**Sus scrofa TMEM186 transmembrane protein 186 [ENSSSCP00000046408.1]**

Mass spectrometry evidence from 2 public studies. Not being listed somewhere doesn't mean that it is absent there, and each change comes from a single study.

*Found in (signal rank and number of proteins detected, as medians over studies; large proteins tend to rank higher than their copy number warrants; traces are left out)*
• longissimus dorsi muscle | #2800 of 5100 (1 study)
• anterior pituitary cells | #3300 of 6400 (1 study)

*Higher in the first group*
• 6 months vs 0 months old, large-body Lijiang pigs — longissimus dorsi muscle of large-body Lijiang pigs — 3.4-fold (n=3)
• 6 months vs 0 months old, small-body Lijiang pigs — longissimus dorsi muscle of small-body Lijiang pigs — 1.9-fold (n=3)